## F10C2.4 (DNA polymerase delta catalytic subunit), Caenorhabditis elegans [P90829]

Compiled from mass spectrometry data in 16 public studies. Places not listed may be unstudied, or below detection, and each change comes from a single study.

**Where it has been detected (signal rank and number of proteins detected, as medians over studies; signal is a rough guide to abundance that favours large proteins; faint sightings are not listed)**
• embryo  no. 570 of 1900 (1 study)
• young adult  no. 1200 of 5400 (1 study)
• whole animal  no. 2400 of 5500 (2 studies)
• whole organism  no. 2600 of 4500 (5 studies, 1900 to 2900)
• whole body  no. 2900 of 5300 (4 studies, 2800 to 3200)
• L4 larva  no. 3600 of 6000 (1 study)

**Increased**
• day 6 vs day 0, wild type — insoluble protein aggregates from Caenorhabditis elegans — 2.1x (n=3)
• ufd-3 mutant vs wild type — whole Caenorhabditis elegans worms — 1.7x (n=3)
• added Sip1 vs no added chaperone — insoluble fraction of lysate from non-synchronized hsp-17 deletion Caenorhabditis elegans heated at 37 °C — 3.4x (n=4)
• day 15 vs day 1 of adulthood, wild type — whole adult C. elegans worms — 2.7x (n=4)
• adult day 12 vs adult day 2, both control RNAi — whole adult Caenorhabditis elegans worms fed E. coli HT115 — 1.6x (n=5)

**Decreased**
• added Sip1 vs no added chaperone — soluble fraction of lysate from non-synchronized hsp-17 deletion Caenorhabditis elegans heated at 37 °C — 3.4x (n=4)

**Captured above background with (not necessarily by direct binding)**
• Sip1 pull-down vs pre-immune serum control, at 20 °C — antiserum co-immunoprecipitations from lysate of mixed-stage Caenorhabditis elegans worms — 6.7x (n=3)
• Hsp16.2 pull-down vs pre-immune serum control, at 20 °C — antiserum co-immunoprecipitations from lysate of mixed-stage Caenorhabditis elegans worms — 8.3x (n=3)